## Sorcs2, VPS10 domain-containing receptor SorCS2, Mus musculus [Q9EPR5]

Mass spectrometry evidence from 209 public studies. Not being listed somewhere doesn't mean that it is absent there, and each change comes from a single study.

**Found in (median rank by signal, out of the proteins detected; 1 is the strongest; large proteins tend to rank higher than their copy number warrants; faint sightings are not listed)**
• tendon — #220 of 2300 (1 study)
• spinal cord neural stem cells — #630 of 5400 (1 study)
• thalamus — #900 of 8800 (1 study)
• podocytes — #940 of 7400 (1 study)
• cortical astrocytes — #970 of 6500 (1 study)
• astrocytes — #1200 of 6800 (2 studies)
• primary neurons — #1700 of 9200 (1 study)
• neural stem cells — #1100 of 4000 (1 study)
• KP-1 cells — #1100 of 3600 (1 study)
• primary myoblasts — #1500 of 5000 (2 studies, 1000 to 1900)
• forebrain — #1800 of 7600 (1 study)
• naive CD4+ T cells — #1300 of 3800 (1 study)
• dorsal root ganglion — #1900 of 7900 (3 studies, 1500 to 2100)
• fibroblasts — #1800 of 6400 (2 studies, 830 to 2700)
• C2C12 myotubes — #1600 of 5300 (2 studies, 770 to 2400)
• testis — #2100 of 8900 (2 studies, 970 to 3200)
• hippocampal neurons — #1900 of 7300 (2 studies, 1900 to 2000)
• C2C12 cells — #1900 of 6100 (2 studies, 1700 to 2000)
• olfactory bulb — #1700 of 4800 (2 studies, 1500 to 1900)
• pre-B cells — #1500 of 3100 (1 study)
• ovary — #2300 of 6900 (2 studies, 2200 to 2300)
• hypothalamus — #2200 of 6300 (5 studies, 1800 to 3600)
• cortex — #2300 of 6700 (1 study)
• prefrontal cortex — #2100 of 5600 (4 studies, 1400 to 2400)
• frontal cortex — #2100 of 5400 (2 studies, 1900 to 2300)
• neural retina — #2400 of 6200 (2 studies, 2100 to 2700)
• cultured hippocampal neurons — #2000 of 4400 (1 study)
• cortico-hippocampal neurons — #1900 of 3800 (1 study)
• hippocampus — #2200 of 5000 (27 studies, middle half 1800 to 2700)
• sciatic nerve — #2500 of 6400 (5 studies, 1400 to 3100)
• cortical neurons — #2500 of 6500 (4 studies, 2000 to 3200)
• KPK cells — #1900 of 3700 (1 study)
• forearm bone — #2500 of 6400 (1 study)
• microglia — #2800 of 7800 (2 studies)
• retina — #2500 of 6100 (5 studies, 1900 to 2700)
• NSC-34 cells — #2600 of 6300 (1 study)
• brown adipose tissue — #2200 of 4700 (8 studies, middle half 1900 to 2600)
• spinal cord stem cell cultures — #2300 of 4900 (1 study)
• brain — #2600 of 6000 (29 studies, middle half 2100 to 3200)
• striatum — #2500 of 5700 (7 studies, 1200 to 3600)
• cerebral cortex — #2800 of 6700 (8 studies, middle half 1600 to 3300)
• muscle stem cells — #2600 of 5800 (2 studies, 2100 to 3200)
• lung fibroblasts — #2900 of 7100 (1 study)
• embryonic fibroblasts — #2800 of 6500 (15 studies, middle half 2200 to 3500)
• spinal cord — #2700 of 5300 (2 studies, 2000 to 3300)
• nucleus accumbens — #2800 of 5400 (1 study)
• peritoneal macrophages — #3100 of 6800 (1 study)
• N9 microglia — #3000 of 6300 (1 study)
• spermatogonia — #3300 of 7300 (1 study)
• cortical cultures (Mus musculus with Human alphaherpesvirus 1) — #2500 of 4100 (1 study)
• forebrain excitatory neurons — #2700 of 4700 (1 study)
• cardiac outflow tract — #3200 of 6200 (1 study)
• brainstem — #2800 of 5000 (2 studies, 2200 to 3400)
• skin — #3000 of 5500 (2 studies, 1100 to 4900)
• cortical cultures — #2600 of 4200 (1 study)
• cerebellum — #3400 of 6600 (3 studies, 3100 to 4500)
• calvarial osteoblasts — #3000 of 4800 (1 study)
• cardiomyocytes — #3200 of 5500 (1 study)
• lung — #3500 of 6700 (6 studies, 1900 to 5300)
• pancreatic islets — #4000 of 8400 (3 studies, 2700 to 4000)
• mIMCD3 cells — #3200 of 5500 (1 study)
• small cell lung cancer cells — #3300 of 5700 (1 study)
• skeletal muscle — #3800 of 7500 (2 studies, 3300 to 4400)
• colon epithelial cells — #3200 of 4700 (1 study)
• adipose tissue — #3800 of 6500 (1 study)
• embryo head — #4000 of 7400 (1 study)
• liver — #4300 of 8100 (2 studies, 2600 to 6000)
• jejunum — #4200 of 7600 (2 studies, 3100 to 5300)
• colon — #4600 of 8800 (3 studies, 3800 to 5300)
• tenocytes — #3900 of 6200 (1 study)
• skin fibroblasts — #3700 of 5400 (1 study)
• MIN6 cells — #4700 of 8300 (1 study)
• heart — #4200 of 6500 (2 studies, 3500 to 4800)
• kidney — #4300 of 6800 (3 studies, 3900 to 6800)
• thoracic aorta — #4800 of 7900 (1 study)
• hematopoietic progenitor cells — #4400 of 6600 (1 study)
• subcutaneous adipose tissue — #5200 of 8700 (1 study)
• brain endothelial cells — #4800 of 7200 (1 study)

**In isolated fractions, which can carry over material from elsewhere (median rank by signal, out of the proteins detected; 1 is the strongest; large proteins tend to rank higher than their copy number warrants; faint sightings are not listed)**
• C2C12 cells, nucleus — #510 of 5800 (1 study)
• brain, membranes — #550 of 4300 (2 studies, 540 to 560)
• brain, extracellular vesicles — #510 of 2900 (2 studies, 320 to 700)
• lung, extracellular vesicles — #510 of 2600 (1 study)
• forebrain, integral membranes — #490 of 1900 (1 study)
• cerebral cortex, synaptoneurosomes — #1100 of 8600 (1 study)
• cerebral cortex, synaptosomes — #1200 of 8100 (1 study)
• primary myoblasts, cytoplasm — #820 of 3800 (1 study)
• hippocampus, synaptosomes — #1200 of 6600 (2 studies, 1100 to 1300)
• cerebral cortex, cytosol — #1400 of 8200 (1 study)
• hippocampus, cytosol — #1600 of 7800 (1 study)
• C2C12 cells, cytoplasm — #1800 of 6900 (1 study)
• striatum, synaptosomes — #2100 of 7800 (1 study)

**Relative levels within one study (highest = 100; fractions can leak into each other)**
• brain 100, liver 65, kidney 24
• brain 100, liver 31, kidney 22
• dorsal root ganglion 100, dorsal spinal cord 57, sciatic nerve 55
• olfactory bulb 100, striatum 91, tectum 82, hippocampus 79, down to cerebellum 30
• fractions of 4T1 cells: motile vesicles 100, blebbisomes 63, 2800 g pellet 37, small extracellular vesicles 23, down to large extracellular vesicles 23

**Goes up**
• Compound 27 Elovl1 inhibitor (7 days) vs vehicle — membrane fraction of bone marrow cells from INR leukemic mice co-cultured with bone marrow endothelial cells — 1.6× (n=3)
• leukemia with heterozygous mutant IL7R vs control pro/pre-B cells — sorted CD45-intermediate B220-intermediate IgM-negative pro- and pre-B cell precursors from bone marrow of mice — 2× (n=3)
• CYLD-deficient vs wild-type, day 3 of reprogramming — mouse embryonic fibroblasts and early iPSC colonies during reprogramming with Yamanaka factors — 2.9× (n=3)
• Ctu1 knockout vs control, both with 50 nM rapamycin — mouse EPP2 pancreatic cancer cells with doxycycline-induced Cas9 — 4.3× (n=5)
• Elp3 knockout vs control, both with 50 nM rapamycin — mouse EPP2 pancreatic cancer cells with doxycycline-induced Cas9 — 4.8× (n=5)
• 50 nM rapamycin (40 h) vs DMSO in Ctu1 knockout cells — mouse EPP2 pancreatic cancer cells with doxycycline-induced Cas9 — 2.5× (n=5)
• 50 nM rapamycin (40 h) vs DMSO in Elp3 knockout cells — mouse EPP2 pancreatic cancer cells with doxycycline-induced Cas9 — 2.4× (n=5)
• bleomycin-induced fibrosis at day 28 vs healthy day 0 — lung tissue of mice — 2.5× (n=4)
• bleomycin (21 days) vs PBS, in wild type — lung of adult C57BL/6J mice — 1.3× (n=3)
• 32 °C vs 37 °C, both in 350 mOsm/l medium — quiescent primary lung fibroblasts from mice, grown to confluence in culture — 1.4× (n=2)
• spared nerve injury vs sham surgery, 14 days after — sciatic nerve of 4-week-old female mice — 1.6× (n=5)
• spared nerve injury vs sham surgery, 14 days after — sciatic nerve of 4-week-old male mice — 1.6× (n=6)
• glutamatergic neuron-specific Fbxo7 knockout vs wild type — synaptic membrane fraction from striatum of mice — 1.8× (n=3)
• cold (5 °C) vs thermoneutral (30 °C), 3 weeks — subcutaneous white adipose tissue of male C57BL/6J mice — 2× (n=5)
• embryonic day 14.5 vs embryonic day 12.5 — laser-capture microdissected tail tendon bundles of C57BL/6 mouse embryos — 9× (n=3)

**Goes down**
• high-fat diet vs normal chow diet — interscapular brown adipose tissue of mice — 9.3× (n=4)
• diet-induced obesity (high-fat diet) vs normal chow control — brown adipose tissue of adult male C57BL/6J mice — 3× (n=6)
• Emc3 knockout vs floxed control — brown adipose tissue of mice — 4× (n=3)
• Zbed6 knockout vs wild type — C2C12 mouse myoblast cells — 2×
• insulin (10 nM, 6 h) vs untreated — conditioned serum-free medium of differentiated C2C12 myotubes — 2.5× (n=5)
• day 3 vs day 0 of reprogramming, wild-type — mouse embryonic fibroblasts and early iPSC colonies during reprogramming with Yamanaka factors — 2.8× (n=3)
• day 3 vs day 0 of reprogramming, CYLD-deficient — mouse embryonic fibroblasts and early iPSC colonies during reprogramming with Yamanaka factors — 1.8× (n=3)
• differentiated enterocyte-like state (Wnt inhibition with IWP-2) vs crypt-like state (Wnt stimulation with CHIR99021) — mini-gut organoids grown from mouse Lgr5+ intestinal stem cells in Matrigel — quantified only in crypt-like (n=3)
• differentiated (Wnt inhibition, IWP-2) vs crypt-like (Wnt stimulation, CHIR99021) — mini-gut organoids grown in Matrigel from mouse Lgr5+ intestinal stem cells — quantified only in Crypt-like (n=3)
• 4 weeks vs 1 week of age — kidney of C57BL/6J mice — quantified only in 1 week (n=10)
• ethanol vs untreated, in wild-type cells — mouse kidney medullary (KM) cells — quantified only in WT untreated (n=3)
• APP NL-G-F knock-in vs wild type, 12 months old — CD11b-positive microglia isolated from cerebrum of mice — 2.9× (n=3)
• Pkp2 conditional knockout vs control — right ventricle of mice — 1.4× (n=5)
• 14-week-old vs 4-week-old females — sciatic nerve of C57BL/6J mice — 1.7× (n=3)

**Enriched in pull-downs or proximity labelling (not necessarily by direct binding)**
• light irradiation (100 mA) vs no light — biotin-labeled proteins enriched from mouse cerebellum after in vivo photo-proximity labeling with GRID2 nanobody Nb381-DBF and labeling reagent 3 (Hyd-PEG4-dBt) — 2.3× (n=2)

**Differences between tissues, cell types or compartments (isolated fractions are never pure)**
• MoVes vs small EVs — extracellular vesicles from mouse 4T1 breast cancer cells — 4.8× higher (n=3)
• MoVes vs large EVs — extracellular vesicles from mouse 4T1 breast cancer cells — 3.8× higher (n=3)
• brain capillary fraction vs whole brain lysate — Mus musculus — 2.5× lower (n=4)
• cerebellum vs frontal cortex — Mus musculus — 2.3× lower (n=8)
• cTECs vs mTECs — Mus musculus — 1.6× lower (n=3)
• dorsal spinal cord vs dorsal root ganglia — Mus musculus — 1.7× lower (n=6)
• cranial vs spinal motor neurons, both untreated at 0 h — Mus musculus — 1.8× lower (n=2)
• kidney vs brain — Mus musculus — 4.3× lower (n=2)
• kidney vs brain — Mus musculus — 4.7× lower (n=2)
• liver vs brain — Mus musculus — 1.5× lower (n=2)
• liver vs brain — Mus musculus — 3.3× lower (n=2)